Armcx4 – Armadillo repeat-containing, X-linked 4 in Rattus norvegicus

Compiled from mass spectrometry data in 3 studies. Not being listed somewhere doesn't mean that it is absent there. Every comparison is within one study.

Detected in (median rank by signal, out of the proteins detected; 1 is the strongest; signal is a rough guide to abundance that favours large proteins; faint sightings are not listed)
  heart primordium [rank 3500 of 7200 (1 study)]
  neurointermediate lobe of pituitary [rank 3500 of 7000 (1 study)]
  primitive heart tube [rank 3500 of 7100 (1 study)]
  frontal cortex [rank 4700 of 6700 (1 study)]